**TG 18:1_36:6**

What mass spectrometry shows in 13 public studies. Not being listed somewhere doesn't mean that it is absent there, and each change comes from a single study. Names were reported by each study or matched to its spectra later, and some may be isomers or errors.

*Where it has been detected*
  blood plasma (Homo sapiens); 4 studies
  liver (Mus musculus); 2 studies
  blood serum (Homo sapiens); 1 study
  umbilical cord blood plasma (Homo sapiens); 1 study
  A549 cells (Homo sapiens); 1 study
  liver tumor (Mus musculus); 1 study
  blood plasma (Mus musculus); 1 study
  liver (Rattus norvegicus); 1 study

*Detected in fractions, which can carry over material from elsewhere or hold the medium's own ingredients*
  SH-SY5Y cells, endolysosomes (Homo sapiens); 1 study

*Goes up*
  plasma of mice bearing A375 human melanoma xenografts | long-chain triglyceride ketogenic diet vs control diet | 2.4x (n=11)
  plasma of mice bearing A375 human melanoma xenografts | LCT-MCT ketogenic diet vs control diet | 2.1x (n=10)
  plasma of mice bearing WM3000 human melanoma xenografts | long-chain triglyceride ketogenic diet vs control diet | 4.1x (n=12)
  plasma of mice bearing WM3000 human melanoma xenografts | LCT-MCT ketogenic diet vs control diet | 3.8x (n=12); this study has 2 more such comparisons
  bone marrow-derived macrophages from male C57BL/6J mice | TLR2 ligand (48 h) vs no ligand, both preloaded with acetylated LDL | 1.7x (n=4)
  bone marrow-derived macrophages from male C57BL/6J mice | TLR3 ligand (48 h) vs no ligand, both preloaded with acetylated LDL | 4.6x (n=4)
  bone marrow-derived macrophages from male C57BL/6J mice | TLR4 ligand (48 h) vs no ligand, both preloaded with acetylated LDL | 7.9x (n=4)
  bone marrow-derived macrophages from male C57BL/6J mice | TLR7 ligand (48 h) vs no ligand, both preloaded with acetylated LDL | 6.8x (n=4)
  bone marrow-derived macrophages from male C57BL/6J mice | TLR9 ligand (48 h) vs no ligand, both preloaded with acetylated LDL | 2.2x (n=4)
  liver of adult male C57BL/6N mice | high fat diet vs control diet, both PBS injected | 3.4x (n=4)

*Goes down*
  liver of adult male mice | chronic 10% CCl4 vs olive oil control | 1.6x (n=6)